Title: Gamma-carboxymuconolactone decarboxylase (pcaC) in Pseudomonas aeruginosa

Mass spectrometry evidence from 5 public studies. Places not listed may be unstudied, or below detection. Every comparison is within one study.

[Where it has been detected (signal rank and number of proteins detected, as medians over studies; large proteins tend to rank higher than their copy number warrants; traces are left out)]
pellicle biofilm | rank 1200 of 1800 (1 study)
cultured cells | rank 2200 of 4000 (4 studies, 1200 to 2800)

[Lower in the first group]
Pseudomonas aeruginosa cultured in LB medium to early stationary phase | oxaborole-resistant mutant 10 vs wild type | 1.6-fold (n=4)
Pseudomonas aeruginosa cultured in LB medium to early stationary phase | oxaborole-resistant mutant 11 vs wild type | 1.9-fold (n=4)
Pseudomonas aeruginosa UCBPP-PA14 cells in MOPS minimal medium | nutrient-replete growth vs 48 h nitrogen starvation | 1.8-fold (n=4)